== PS 42:6 ==

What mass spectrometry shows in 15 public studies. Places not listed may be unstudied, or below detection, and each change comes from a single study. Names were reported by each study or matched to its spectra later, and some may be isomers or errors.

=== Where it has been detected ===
* liver (Mus musculus)  4 studies
* cerebral cortex (Mus musculus)  3 studies
* retina (Mus musculus)  2 studies
* basal ganglia (Mus musculus)  2 studies
* cerebellum (Mus musculus)  2 studies
* hippocampus (Mus musculus)  2 studies
* hypothalamus (Mus musculus)  2 studies
* medulla (Mus musculus)  2 studies
* midbrain (Mus musculus)  2 studies
* olfactory bulb (Mus musculus)  2 studies
* pons (Mus musculus)  2 studies
* thalamus (Mus musculus)  2 studies
* HEK293 cells (Homo sapiens)  1 study
* frontal cortex (Homo sapiens)  1 study
* small intestine (Mus musculus)  1 study
* testis (Mus musculus)  1 study
* sciatic nerve (Mus musculus)  1 study
* blood plasma (Mus musculus)  1 study
* epididymal adipose tissue (Mus musculus)  1 study
* skeletal muscle (Mus musculus)  1 study
* cortical neurons (Mus musculus)  1 study
* lung (Mus musculus)  1 study
* lung (Mus musculus with Mycobacterium tuberculosis)  1 study
* brain (Mus musculus)  1 study
* spinal cord (Mus musculus)  1 study

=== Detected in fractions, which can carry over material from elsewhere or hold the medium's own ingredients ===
* frontal cortex, extracellular vesicles (Homo sapiens)  1 study
* skeletal muscle, mitochondria (Mus musculus)  1 study

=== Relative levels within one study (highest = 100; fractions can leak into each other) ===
* Mus musculus: medulla 100, pons 82, thalamus 54, cerebellum 48, down to olfactory bulb 17

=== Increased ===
* femoral muscle of male C57BL/6J mice; aged (112 weeks) vs young (8 weeks): 1.6× (n=5)

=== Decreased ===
* spinal cord of Plp1-iCKO-Myrf mice; Cre-positive (Myrf loss) vs Cre-negative, 12 weeks after tamoxifen: 1.5× (n=5)